PC 41:6

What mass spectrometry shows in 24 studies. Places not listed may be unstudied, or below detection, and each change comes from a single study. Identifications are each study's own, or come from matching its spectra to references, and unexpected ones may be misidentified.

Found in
* liver (Mus musculus) — 4 studies
* kidney (Mus musculus) — 3 studies
* blood plasma (Homo sapiens) — 2 studies
* brain (Mus musculus) — 2 studies
* ear skin (Mus musculus) — 2 studies
* skeletal muscle (Mus musculus) — 2 studies
* sciatic nerve (Mus musculus) — 2 studies
* basal ganglia (Mus musculus) — 2 studies
* cerebellum (Mus musculus) — 2 studies
* cerebral cortex (Mus musculus) — 2 studies
* hippocampus (Mus musculus) — 2 studies
* hypothalamus (Mus musculus) — 2 studies
* medulla (Mus musculus) — 2 studies
* midbrain (Mus musculus) — 2 studies
* olfactory bulb (Mus musculus) — 2 studies
* pons (Mus musculus) — 2 studies
* thalamus (Mus musculus) — 2 studies
* blood plasma (Rattus norvegicus) — 2 studies
* skeletal muscle (Danio rerio) — 1 study
* prostate (Homo sapiens) — 1 study
* MIA PaCa-2 cells (Homo sapiens) — 1 study
* adrenal gland (Mus musculus) — 1 study
* brown adipose tissue (Mus musculus) — 1 study
* eye (Mus musculus) — 1 study
* small intestine (Mus musculus) — 1 study
* testis (Mus musculus) — 1 study
* retina (Mus musculus) — 1 study
* blood plasma (Mus musculus) — 1 study
* dorsal root ganglion (Mus musculus) — 1 study
* lung airways (Mus musculus) — 1 study
* heart (Mus musculus) — 1 study
* mPDAC1 cells (Mus musculus) — 1 study
* pancreatic cancer cells (Mus musculus) — 1 study
* supraspinatus muscle (Rattus norvegicus) — 1 study
* blood serum (Rattus norvegicus) — 1 study
* hippocampus (Rattus norvegicus) — 1 study
* gastrocnemius muscle (Rattus norvegicus) — 1 study
* heart (Rattus norvegicus) — 1 study
* kidney (Rattus norvegicus) — 1 study
* lung (Rattus norvegicus) — 1 study
* liver (Rattus norvegicus) — 1 study

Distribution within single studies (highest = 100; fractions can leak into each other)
* Mus musculus: pons 100, medulla 94, cerebellum 94, olfactory bulb 92, down to hippocampus 35

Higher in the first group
* repeated closed-head impacts vs sham, 4 h after — serum of adult male and female Sprague-Dawley rats — 1.8× (n=11)
* arginine supplementation (1.149 mM) vs none, in TIFM with lipid-replete serum — KrasG12D; Trp53-null mouse pancreatic ductal adenocarcinoma cells (mPDAC1) cultured in TIFM supplemented with 1.149 mM arginine vs KrasG12D; Trp53-null mouse pancreatic ductal adenocarcinoma cells (mPDAC1) cultured in TIFM — 1.7× (n=3)

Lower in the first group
* lauric acid-rich diet vs normal chow, both with vehicle — plasma of female mice with experimental autoimmune encephalomyelitis — 2.5× (n=9)
* SCD inhibitor CAY10566 vs vehicle, both on low oleic acid diet — blood plasma of B16F10 melanoma-bearing C57BL/6 mice — 14× (n=6)
* ethanol binge (5 g/kg, 9 h) vs saline, fat-1 mice on a high-fat diet — liver of female fat-1 transgenic mice fed a high-fat diet — 1.9× (n=7)
* house dust mite sensitization vs saline, filtered air — microdissected lung airways of adult male BALB/c mice — 1.6× (n=8)
* mdx/mTR vs wild type — tibialis anterior muscle of mice — 1.6× (n=6)
* 30 days after rotator cuff tear vs before tear — left supraspinatus muscle of rats — 2.1× (n=5)

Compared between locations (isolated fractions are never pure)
* olfactory bulb vs cerebral cortex — brain regions of 92-week-old wild-type C57BL/6N mice — 1.6× higher (n=15)